Ovis aries JEQ12_014795 (Myosin-9) [A0A836A8P0]

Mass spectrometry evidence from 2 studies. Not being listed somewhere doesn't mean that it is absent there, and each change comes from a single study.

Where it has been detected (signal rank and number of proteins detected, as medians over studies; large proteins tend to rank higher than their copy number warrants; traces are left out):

- liver  no. 130 of 4800 (1 study)

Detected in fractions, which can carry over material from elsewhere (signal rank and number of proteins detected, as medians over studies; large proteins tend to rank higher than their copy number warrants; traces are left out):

- amniotic epithelial cells, culture medium  no. 120 of 2400 (1 study)
- amniotic epithelial cells, microvesicle-depleted culture medium  no. 400 of 2100 (1 study)